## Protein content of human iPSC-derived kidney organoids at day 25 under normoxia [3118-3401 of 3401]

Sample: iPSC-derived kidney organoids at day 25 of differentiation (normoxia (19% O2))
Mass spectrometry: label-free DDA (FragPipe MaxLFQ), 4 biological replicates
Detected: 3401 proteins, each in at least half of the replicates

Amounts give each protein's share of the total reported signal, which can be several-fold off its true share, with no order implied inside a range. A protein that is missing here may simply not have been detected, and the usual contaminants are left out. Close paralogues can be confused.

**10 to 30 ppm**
AATF [Q9NY61]; ACAD9 [Q9H845]; ACADSB [P45954]; ACAP2 [Q15057]; ACOX1 [Q15067]; AKR1C1 [Q04828]; ALDH18A1 [P54886]; ANPEP [P15144]; ARAP1 [Q96P48]; ARMC6 [Q6NXE6]; ATG3 [Q9NT62]; ATP13A1 [Q9HD20]; BDH1 [Q02338]; BPNT2 [Q9NX62]; BRAT1 [Q6PJG6].
C12orf57 [Q99622]; CAB39L [Q9H9S4]; CAMK1D [Q8IU85]; CCDC43 [Q96MW1]; CD99 [P14209]; CD99L2 [Q8TCZ2]; CDK2 [P24941]; CDS2 [O95674]; CHD1L [Q86WJ1]; CHD2 [O14647]; CNOT10 [Q9H9A5]; COIL [P38432]; COL4A6 [Q14031]; CPS1 [P31327]; CRELD1 [Q96HD1].
CRELD2 [Q6UXH1]; CRNKL1 [Q9BZJ0]; DDX50 [Q9BQ39]; DHX16 [O60231]; DHX29 [Q7Z478]; DIMT1 [Q9UNQ2]; DNAJC10 [Q8IXB1]; DNAJC13 [O75165]; DNTTIP1 [Q9H147]; DNTTIP2 [Q5QJE6]; DPH5 [Q9H2P9]; DPYS [Q14117]; DTNB [O60941]; DVL2 [O14641]; ECE1 [P42892].
EGFR [P00533]; EIF2D [P41214]; EIF4ENIF1 [Q9NRA8]; EMC2 [Q15006]; EMC8 [O43402]; ENO3 [P13929]; EPN2 [O95208]; ERBB2 [P04626]; ERBB4 [Q15303]; ESYT2 [A0FGR8]; EXOC2 [Q96KP1]; EXOC3 [O60645]; FADD [Q13158]; FAM32A [Q9Y421]; FAM91A1 [Q658Y4].
FAT4 [Q6V0I7]; FBP1 [P09467]; FHOD1 [Q9Y613]; FMNL2 [Q96PY5]; FYTTD1 [Q96QD9]; GMEB1 [Q9Y692]; GOLPH3 [Q9H4A6]; GOSR2 [O14653]; GPSM1 [Q86YR5]; GTPBP4 [Q9BZE4]; HBS1L [Q9Y450]; HDHD2 [Q9H0R4]; HEATR1 [Q9H583]; HEATR6 [Q6AI08]; HIP1 [O00291].
HMGN4 [O00479]; HOOK1 [Q9UJC3]; HRC [P23327]; HSPBP1 [Q9NZL4]; HTRA2 [O43464]; IGF2 [P01344]; INPPL1 [O15357]; ITGA2 [P17301]; ITGA3 [P26006]; ITGA6 [P23229]; KAT7 [O95251]; LEMD3 [Q9Y2U8]; LGALS2 [P05162]; LIN28A [Q9H9Z2]; LRRFIP1 [Q32MZ4].
MBD1 [Q9UIS9]; MCCC1 [Q96RQ3]; MED1 [Q15648]; MED21 [Q13503]; MED4 [Q9NPJ6]; MED8 [Q96G25]; METTL14 [Q9HCE5]; MFF [Q9GZY8]; MMS19 [Q96T76]; MOCS3 [O95396]; MRPL1 [Q9BYD6]; MRPL13 [Q9BYD1]; MTOR [P42345]; MYO1E [Q12965]; NACC1 [Q96RE7].
NCOA3 [Q9Y6Q9]; NEK7 [Q8TDX7]; NEO1 [Q92859]; NGLY1 [Q96IV0]; PACS1 [Q6VY07]; PCF11 [O94913]; PDCD11 [Q14690]; PDXDC1 [Q6P996]; PEG10 [Q86TG7]; PGAM5 [Q96HS1]; PHACTR4 [Q8IZ21]; PHIP [Q8WWQ0]; PIR [O00625]; PKP4 [Q99569]; PLEKHO2 [Q8TD55].
PPHLN1 [Q8NEY8]; PPIC [P45877]; PPIL2 [Q13356]; PPIP5K2 [O43314]; PPP2R1B [P30154]; PRKAR2B [P31323]; PRKCD [Q05655]; PTPRA [P18433]; PTPRS [Q13332]; PYCR2 [Q96C36]; RAB3GAP1 [Q15042]; RAB4A [P20338]; RABEP2 [Q9H5N1]; RASA1 [P20936]; RBM28 [Q9NW13].
RILPL1 [Q5EBL4]; RIMOC1 [A6NDU8]; RPUSD2 [Q8IZ73]; RRAGB [Q5VZM2]; RREB1 [Q92766]; RWDD4 [Q6NW29]; S100A14 [Q9HCY8]; SAR1B [Q9Y6B6]; SBNO1 [A3KN83]; SDF2L1 [Q9HCN8]; SEC24B [O95487]; SELENOO [Q9BVL4]; SEPHS2 [Q99611]; SIRT3 [Q9NTG7]; SIX4 [Q9UIU6].
SNX27 [Q96L92]; SNX4 [O95219]; SPC25 [Q9HBM1]; SPR [P35270]; STAT2 [P52630]; STAU2 [Q9NUL3]; STK3 [Q13188]; STX10 [O60499]; TAF9B [Q9HBM6]; TGFB1I1 [O43294]; THOC5 [Q13769]; TMEM106B [Q9NUM4]; TNPO3 [Q9Y5L0]; TOP2A [P11388]; TP53RK [Q96S44].
TPMT [P51580]; TRAPPC8 [Q9Y2L5]; TRIP12 [Q14669]; TUBGCP2 [Q9BSJ2]; TUBGCP3 [Q96CW5]; TXNIP [Q9H3M7]; UBE2G2 [P60604]; UBL5 [Q9BZL1]; UBTD2 [Q8WUN7]; UXT [Q9UBK9]; VAT1L [Q9HCJ6]; VIPAS39 [Q9H9C1]; VPS35L [Q7Z3J2]; VPS37B [Q9H9H4]; VPS51 [Q9UID3].
VTI1B [Q9UEU0]; WASHC1 [A8K0Z3]; XRCC4 [Q13426]; ZKSCAN1 [P17029].

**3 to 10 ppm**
ALPL [P05186]; ANAPC16 [Q96DE5]; ARVCF [O00192]; AS3MT [Q9HBK9]; ASCC2 [Q9H1I8]; ATG16L1 [Q676U5]; BAG4 [O95429]; BLOC1S6 [Q9UL45]; BRD8 [Q9H0E9].
BSDC1 [Q9NW68]; C17orf75 [Q9HAS0]; C19orf25 [Q9UFG5]; CCDC93 [Q567U6]; CD200 [P41217]; COG2 [Q14746]; COG3 [Q96JB2]; COL9A1 [P20849]; COMMD4 [Q9H0A8].
CUL5 [Q93034]; DBT [P11182]; EIF4G3 [O43432]; EP400 [Q96L91]; ESS2 [Q96DF8]; FBXO7 [Q9Y3I1]; FN3KRP [Q9HA64]; GLMN [Q92990]; GMPPA [Q96IJ6].
GPC3 [P51654]; GPC6 [Q9Y625]; GTF2E2 [P29084]; HEATR3 [Q7Z4Q2]; HMGN3 [Q15651]; INTS4 [Q96HW7]; LPCAT1 [Q8NF37]; MICOS13 [Q5XKP0]; MROH1 [Q8NDA8].
MRPL40 [Q9NQ50]; MRPL9 [Q9BYD2]; MRPS35 [P82673]; MTX2 [O75431]; NAB2 [Q15742]; NCOR1 [O75376]; NDUFA10 [O95299]; NDUFA9 [Q16795]; NHLRC3 [Q5JS37].
NIPBL [Q6KC79]; NOP9 [Q86U38]; NSL1 [Q96IY1]; NUDT16 [Q96DE0]; PAGR1 [Q9BTK6]; PEX5 [P50542]; PHF14 [O94880]; PHF3 [Q92576]; POFUT2 [Q9Y2G5].
POLR3A [O14802]; PPP1R1A [Q13522]; PUS1 [Q9Y606]; QTRT1 [Q9BXR0]; RABEP1 [Q15276]; RAD54L2 [Q9Y4B4]; RELCH [Q9P260]; REPS1 [Q96D71]; RPAP1 [Q9BWH6].
RRAGC [Q9HB90]; RRP12 [Q5JTH9]; RUFY3 [Q7L099]; SBF1 [O95248]; SDR39U1 [Q9NRG7]; SETD1A [O15047]; SLC12A9 [Q9BXP2]; SLC39A7 [Q92504]; SLC4A7 [Q9Y6M7].
SNTB2 [Q13425]; SRBD1 [Q8N5C6]; SRGAP2 [O75044]; TCEAL5 [Q5H9L2]; THUMPD3 [Q9BV44]; TRMT1 [Q9NXH9]; TRMT61A [Q96FX7]; TUBAL3 [A6NHL2]; USP4 [Q13107].
VEZF1 [Q14119]; WASHC2C [Q9Y4E1]; WASHC4 [Q2M389]; WDR12 [Q9GZL7]; ZFHX4 [Q86UP3]; ZFP36L1 [Q07352]; ZFYVE16 [Q7Z3T8]; ZNF629 [Q9UEG4].

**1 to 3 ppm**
ATF2 [P15336]; FAT1 [Q14517]; MRPL44 [Q9H9J2]; POLR1A [O95602]; PRIM2 [P49643]; PYCARD [Q9ULZ3]; RAB6B [Q9NRW1]; SLC2A3 [P11169]; WDR36 [Q8NI36].

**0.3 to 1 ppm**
ANAPC1 [Q9H1A4]; PRR12 [Q9ULL5].